## PC 18:2_18:1

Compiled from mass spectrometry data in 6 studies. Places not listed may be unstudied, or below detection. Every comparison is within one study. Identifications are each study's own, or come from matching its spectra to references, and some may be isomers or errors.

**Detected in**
blood plasma (Homo sapiens) | 1 study
U2OS cells (Homo sapiens) | 1 study
lung (Mus musculus) | 1 study
lung (Mus musculus with Mycobacterium tuberculosis) | 1 study
blood plasma (Mus musculus) | 1 study
mPDAC1 cells (Mus musculus) | 1 study
pancreatic tumor cancer cells (Mus musculus) | 1 study
pancreatic cancer cells (Mus musculus) | 1 study
CD8+ T cells (Mus musculus) | 1 study

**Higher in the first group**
tung oil-BSA vs fatty acid-free BSA, cells in RPMI, in mouse mPDAC1 pancreatic cancer cells cultured in RPMI: 2.3x (n=3)
tung oil-BSA vs fatty acid-free BSA, cells in TIFM, in mouse mPDAC1 pancreatic cancer cells cultured in TIFM (tumor interstitial fluid medium): 2.7x (n=3)

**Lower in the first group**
G6pd knockout vs G6pd control, in activated splenic naive CD8+ T cells from male C57BL/6J mice, cultured with anti-CD3, anti-CD28 and IL-2 for 24 h: 1.6x (n=3)